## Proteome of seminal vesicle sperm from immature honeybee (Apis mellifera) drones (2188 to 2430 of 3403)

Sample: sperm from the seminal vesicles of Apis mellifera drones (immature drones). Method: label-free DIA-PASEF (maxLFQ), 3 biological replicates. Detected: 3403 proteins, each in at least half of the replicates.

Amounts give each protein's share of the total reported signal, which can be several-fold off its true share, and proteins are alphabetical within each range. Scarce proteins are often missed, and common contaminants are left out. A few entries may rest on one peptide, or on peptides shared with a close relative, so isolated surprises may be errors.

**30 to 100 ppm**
id	protein
100576930	Uncharacterized protein LOC100576930
100577551	Eukaryotic translation initiation factor 5B isoform X1
100577699	5-formyltetrahydrofolate cyclo-ligase
102656215	NADH dehydrogenase [ubiquinone] 1 alpha subcomplex assembly factor 3
102656890	Thioredoxin domain-containing protein 17
107964502	Coiled-coil domain-containing protein 167
107964876	Uncharacterized protein LOC107964876
107965317	Uncharacterized protein LOC107965317
107965597	Uncharacterized protein C12orf73 homolog
408303	Protein lifeguard 1 isoform X2
408327	Uncharacterized protein LOC408327
408497	Heterogeneous nuclear ribonucleoprotein U-like protein 1
408522	ADP-ribosylation factor-like protein 3
408892	3-dehydrosphinganine reductase
409062	COP9 signalosome complex subunit 2
409169	mRNA export factor
409199	glycerol kinase
409295	RING-type E3 ubiquitin transferase
409308	Small ubiquitin-related modifier
409457	EIF-2-alpha kinase activator GCN1
409584	UBX domain-containing protein 6
409600	SPRY domain-containing protein 7
409609	26S proteasome non-ATPase regulatory subunit 4
409863	Ras-related protein Rab-21
409976	Transmembrane emp24 domain-containing protein 5
409991	DnaJ homolog subfamily C member 11
410795	Trehalase
411103	Small ribosomal subunit protein uS5m
411280	GTP-binding protein 128up
411508	Tubulin gamma chain
411918	Nuclear pore complex protein Nup205
412070	non-specific serine/threonine protein kinase
412079	Uncharacterized protein LOC412079
412473	39S ribosomal protein L28, mitochondrial
412913	Golgi SNAP receptor complex member 2
413253	E2 ubiquitin-conjugating enzyme
413429	Purple acid phosphatase
413435	Mannose-1-phosphate guanyltransferase alpha-A
413675	Nuclear pore complex protein
413735	GCS light chain
413774	Large ribosomal subunit protein uL29m
413796	Methionine--tRNA ligase, cytoplasmic
413813	Ubiquitin carboxyl-terminal hydrolase
413928	39S ribosomal protein L13, mitochondrial
550698	Cyclin-Y
551140	Signal transducing adapter molecule 1
551178	Serine/threonine-protein phosphatase PGAM5, mitochondrial
551224	Aminopeptidase
551321	Large ribosomal subunit protein mL44
551350	Myotrophin
551479	40S ribosomal protein S21
551499	FIT family protein CG10671
551591	protein-serine/threonine phosphatase
551690	Methylosome subunit pICln
552084	coproporphyrinogen oxidase
552273	Phosphoribosyl pyrophosphate synthase-associated protein 2
552503	PDZ domain-containing protein GIPC3
552593	Large ribosomal subunit protein bL19m
552633	StAR-related lipid transfer protein 7, mitochondrial isoform X2
724113	Uncharacterized protein LOC724113
724144	Enhancer of rudimentary homolog
724829	Immediate early response 3-interacting protein 1
725138	Copper transport protein ATOX1
725620	Small ribosomal subunit protein mS33
725678	Actin-related protein 2/3 complex subunit 3
725855	Ragulator complex protein LAMTOR3-A
727263	Chromobox protein homolog 5
727505	Protein Mpv17
A0A7M6UMF6	Heme oxygenase
A0A7M7FXV7	Uncharacterized protein LOC724493 isoform X1
A0A7M7FYC9	Toll-like receptor 4 isoform X3
A0A7M7FYE4	Mitochondrial import inner membrane translocase subunit
A0A7M7FYU7	Probable rRNA-processing protein EBP2 homolog isoform X1
A0A7M7G073	Calcium/calmodulin-dependent protein kinase type 1 isoform X2
A0A7M7G1R2	ADP-ribosylation factor-like protein 6-interacting protein 4
A0A7M7G9Z0	Inosine triphosphate pyrophosphatase
A0A7M7GAH4	UDP-glucuronosyltransferase 2B19
A0A7M7GDY0	Uncharacterized protein LOC100577080 isoform X1
A0A7M7GLA3	Uncharacterized protein LOC724286
A0A7M7GM98	Microtubule-associated protein Jupiter
A0A7M7GMJ3	MOB kinase activator-like 4 isoform X2
A0A7M7GNT5	Obscurin isoform X4
A0A7M7GP01	Small ribosomal subunit protein mS25
A0A7M7GQM0	Prefoldin subunit 6 isoform X2
A0A7M7GR33	Pre-mRNA-splicing factor SPF27
A0A7M7GRJ9	NAD-dependent protein deacetylase sirtuin-2 isoform X1
A0A7M7GS85	Phosphatidylinositol 5-phosphate 4-kinase type-2 beta isoform X1
A0A7M7GSI0	Glycerol-3-phosphate acyltransferase 3 isoform X3
A0A7M7GT71	Clustered mitochondria protein homolog
A0A7M7GTS4	tryptophan--tRNA ligase
A0A7M7GU29	Uncharacterized protein LOC102654029
A0A7M7GVD1	Cytochrome c oxidase assembly protein COX11, mitochondrial
A0A7M7GVM2	Tubulin-folding cofactor B
A0A7M7GVS9	Small ribosomal subunit protein mS29
A0A7M7GWK4	Cytoplasmic protein NCK1
A0A7M7GWM7	Protein kinase domain-containing protein
A0A7M7GY47	Transmembrane protein 47
A0A7M7GZ26	Exportin-1
A0A7M7H023	Cytochrome b reductase 1 isoform X1
A0A7M7H043	E3 ubiquitin-protein ligase
A0A7M7H2Y8	LanC-like protein 1 isoform X1
A0A7M7H7E1	Proteasome assembly chaperone 2
A0A7M7IIH8	Protein YIPF
A0A7M7IJD0	Chloride channel protein 2 isoform X4
A0A7M7IN07	Autophagy-related protein 9
A0A7M7IN35	Tetraspanin
A0A7M7L4R4	Ras-like GTP-binding protein RhoL isoform X1
A0A7M7LN27	Sm protein F
A0A7M7LNU3	phosphatidate phosphatase
A0A7M7LP97	Cytosolic fatty-acid binding proteins domain-containing protein
A0A7M7LQK3	non-specific serine/threonine protein kinase
A0A7M7LSP1	Large ribosomal subunit protein mL38
A0A7M7LSP9	Importin-9 isoform X1
A0A7M7M127	Nuclear pore complex protein Nup98-Nup96
A0A7M7M4V5	Beta-arrestin-1 isoform X5
A0A7M7M590	Glycosyltransferase family 92 protein
A0A7M7MKI3	Hydroxymethylglutaryl-CoA synthase
A0A7M7MMY3	ATP-binding cassette sub-family F member 2
A0A7M7MXW1	E3 ubiquitin-protein ligase
A0A7M7R523	Guanine nucleotide-binding protein subunit alpha homolog
A0A7M7R7Y0	MPN domain-containing protein
A0A7M7R8S6	Ubiquitin carboxyl-terminal hydrolase MINDY
A0A7M7R8V7	Probable methylthioribulose-1-phosphate dehydratase
A0A7M7SPQ2	Serpin domain-containing protein
A0A7M7TF34	Cytosolic Fe-S cluster assembly factor NUBP2 homolog
CO3	Cytochrome c oxidase subunit 3
LOC100576088	28S ribosomal protein S23, mitochondrial
LOC100576590	Cilia- and flagella-associated protein 69
LOC100576660	FAD synthase
LOC100576709	Mitogen-activated protein kinase-binding protein 1 isoform X10
LOC100576737	Uncharacterized protein LOC100576737 isoform X1
LOC100576799	Nicotinamide/nicotinic acid mononucleotide adenylyltransferase 3
LOC100576820	Myb-like protein A
LOC100577000	Eukaryotic translation elongation factor 1 epsilon-1
LOC100577575	Small ribosomal subunit protein uS15m
LOC100577920	Uncharacterized protein LOC100577920
LOC100578005	Nucleolar protein 56
LOC100578397	Uncharacterized protein LOC100578397
LOC100578805	Putative malate dehydrogenase 1B
LOC100578929	Uncharacterized protein LOC100578929
LOC100578978	Uncharacterized protein LOC100578978
LOC102653793	Succinate--hydroxymethylglutarate CoA-transferase isoform X2
LOC102653879	Homocysteine-responsive endoplasmic reticulum-resident ubiquitin-like domain member 2 protein
LOC102654108	Uncharacterized protein LOC102654108
LOC102654166	Trichohyalin isoform X1
LOC102654366	DPY30 domain-containing protein 1-like
LOC102654986	Uncharacterized protein LOC102654986
LOC102654993	Dynein regulatory complex subunit 7
LOC102655243	phospholipase A1
LOC107963972	Uncharacterized protein LOC107963972
LOC107964702	Uncharacterized protein LOC107964702
LOC113218550	Uncharacterized protein LOC113218550
LOC113218716	Protein C19orf12 homolog isoform X2
LOC113218892	28S ribosomal protein S21, mitochondrial
LOC408372	Poly(RC)-binding protein 4 isoform X3
LOC408407	Translation machinery-associated protein 7 homolog
LOC408618	Furin-like protease 2 isoform X1
LOC408645	Glutamate receptor ionotropic, kainate 2 isoform X2
LOC409269	Large ribosomal subunit protein mL43
LOC409316	Coronin
LOC409452	Maltase A2 isoform X2
LOC409501	SWI/SNF complex subunit SMARCC2
LOC409539	Microtubule-associated protein
LOC409548	Drebrin-like protein
LOC409574	6-phosphofructo-2-kinase/fructose-2, 6-bisphosphatase isoform X1
LOC409611	ADAM10 endopeptidase
LOC409983	Ankyrin repeat domain-containing protein 17 isoform X6
LOC410042	Glyoxylate reductase/hydroxypyruvate reductase
LOC410171	Filamin-A
LOC410403	Proteasome activator complex subunit 3
LOC410545	CLIP-associating protein 1-A isoform X1
LOC410785	Plexin-A4
LOC410806	histidine--tRNA ligase
LOC410864	Nuclear pore complex protein Nup50 isoform X1
LOC410872	SUMO-activating enzyme subunit 1
LOC410877	Cysteine-rich with EGF-like domain protein 2
LOC410961	Mitoguardin
LOC411058	Uncharacterized protein LOC411058
LOC411163	N-alpha-acetyltransferase 15, NatA auxiliary subunit
LOC411355	von Willebrand factor A domain-containing protein 8
LOC411410	Protein transport protein Sec24B isoform X1
LOC411423	ADP-ribosylhydrolase ARH3
LOC411707	Nondiscriminating glutamyl-tRNA synthetase EARS2, mitochondrial
LOC411903	Dyslexia-associated protein KIAA0319
LOC412143	Rho guanine nucleotide exchange factor 2 isoform X3
LOC412180	Septin
LOC412196	Uncharacterized protein LOC412196
LOC412233	Pseudouridine-metabolizing bifunctional protein C1861.05
LOC412281	Protein purity of essence isoform X1
LOC412320	Solute carrier family 35 member F6
LOC412382	Amino acid transporter
LOC412968	Epidermal cell surface receptor isoform X2
LOC413073	JNK-interacting protein 3 isoform X5
LOC413264	Cytochrome b5-related protein
LOC413433	Protein lingerer isoform X2
LOC413557	Syndecan
LOC413575	Facilitated trehalose transporter Tret1
LOC413931	Dynactin subunit 1
LOC413968	Dystrophin, isoforms A/C/F/G/H isoform X11
LOC550656	Splicing factor U2AF subunit
LOC550664	Deubiquitinase DESI2 isoform X1
LOC550903	arginine--tRNA ligase
LOC550989	Palmitoyltransferase
LOC551434	Selenium-binding protein 1-like
LOC551457	GDP-fucose protein O-fucosyltransferase 1
LOC551520	Golgin subfamily A member 2
LOC551561	Poly(A) RNA polymerase, mitochondrial isoform X1
LOC551686	Apoptosis inhibitor 5
LOC551996	Vesicle transport through interaction with t-SNAREs homolog 1B
LOC552117	Syntaxin-5
LOC552156	DNA-directed RNA polymerase subunit beta
LOC552330	Sodium/hydrogen exchanger
LOC552364	Gephyrin isoform X1
LOC552451	Transmembrane and ubiquitin-like domain-containing protein 1
LOC552663	Pyridoxal kinase
LOC552700	Cullin-3
LOC552755	GDP-L-fucose synthase
LOC724192	Titin
LOC724455	T-complex protein 11-like protein 1 isoform X2
LOC724804	Dymeclin
LOC724879	Methionine aminopeptidase
LOC725156	Proteasome adapter and scaffold protein ECM29
LOC725456	Transporter
LOC725745	GPN-loop GTPase
LOC725896	Nucleoporin p58/p45 isoform X1
LOC725909	cysteine--tRNA ligase
LOC725910	Tubulin-specific chaperone D
LOC725926	Collagen alpha-1(IV) chain isoform X2
LOC725974	Calcium uniporter protein
LOC726259	Cytochrome c oxidase assembly protein COX16 homolog, mitochondrial
LOC726383	NADH dehydrogenase (Ubiquinone) complex I, assembly factor 6
LOC726552	Ubiquitin-like protein NEDD8
LOC726569	Mitochondrial import inner membrane translocase subunit Tim21
LOC726608	PHD finger protein 14 isoform X1
LOC726612	Evolutionarily conserved signaling intermediate in Toll pathway, mitochondrial
LOC726651	Fanconi anemia group I protein
LOC726796	Hydrocephalus-inducing protein homolog
LOC726857	MORN repeat-containing protein 3
LOC726867	ATP-binding cassette sub-family B member 6
LOC726871	Synaptic vesicle glycoprotein 2B isoform X2
LOC727055	Small ribosomal subunit protein mS31
Mrjp2	Major royal jelly protein 2
Tsf1	Transferrin